## Mus musculus Bifunctional methylenetetrahydrofolate dehydrogenase/cyclohydrolase 2, mitochondrial (Mthfd2l) [D3YZG8]

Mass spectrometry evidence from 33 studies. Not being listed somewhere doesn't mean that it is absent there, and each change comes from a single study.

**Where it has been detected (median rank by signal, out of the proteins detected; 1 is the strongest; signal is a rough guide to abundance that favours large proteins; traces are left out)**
• cultured microglia: #1600 of 7000 (1 study)
• cardiomyocytes: #1900 of 3700 (2 studies, 910 to 2900)
• heart left ventricle: #2800 of 5000 (1 study)
• Th2 cells: #3700 of 7200 (1 study)
• LM3 cells: #3300 of 5800 (1 study)
• heart: #3000 of 4800 (1 study)
• astrocytes: #3400 of 5500 (1 study)
• spinal cord neural stem cells: #3400 of 5400 (1 study)
• hypothalamus: #3900 of 6700 (4 studies, 3500 to 4400)
• small cell lung cancer cells: #3600 of 5700 (1 study)
• retinal progenitor cells: #3300 of 4700 (1 study)
• glomerulus: #4200 of 6300 (1 study)
• primary myoblasts: #4100 of 6000 (1 study)
• neural progenitor cells: #4300 of 6300 (1 study)
• thalamus: #5300 of 8800 (1 study)
• cortical neurons: #5400 of 8600 (1 study)
• embryo head: #5000 of 7400 (1 study)
• embryonic fibroblasts: #5200 of 7700 (3 studies, 4200 to 5300)
• cerebral cortex: #5600 of 8600 (1 study)
• brain: #6000 of 9500 (2 studies, 5000 to 6900)

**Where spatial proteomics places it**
• mitochondrion: cortical neurons, primary neurons

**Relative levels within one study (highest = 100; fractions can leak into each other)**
• cultured microglia 100, BV-2 cells 1, microglia 1
• cerebellum 100, hippocampus 47, cerebral cortex 41
• fractions of 4T1 cells: motile vesicles 100, blebbisomes 46, 2800 g pellet 32, large extracellular vesicles 7

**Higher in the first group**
• heterozygous Chchd10 mutant knock-in vs wild type, in heart tissue of mice: 3.4-fold (n=4)
• early pachytene vs zygotene spermatocytes, in sorted male germ cells from mouse testis: quantified only in Early pachytene (n=3)
• early diplotene vs late pachytene spermatocytes, in sorted male germ cells from mouse testis: 1.8-fold (n=3)
• cold (5 °C) vs thermoneutral (30 °C), 3 weeks, in subcutaneous white adipose tissue of male C57BL/6J mice: 1.7-fold (n=5)

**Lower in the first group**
• 4 weeks vs 1 week of age, in brain of C57BL/6J mice: 1.9-fold (n=9)
• 32 °C vs 37 °C, both in 350 mOsm/l medium, in quiescent primary lung fibroblasts from mice, grown to confluence in culture: 1.3-fold (n=2)

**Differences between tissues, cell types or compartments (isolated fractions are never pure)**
• MoVes vs small EVs, in extracellular vesicles from mouse 4T1 breast cancer cells: quantified only in MoVes (n=3)
• MoVes vs large EVs, in extracellular vesicles from mouse 4T1 breast cancer cells: 11-fold higher (n=3)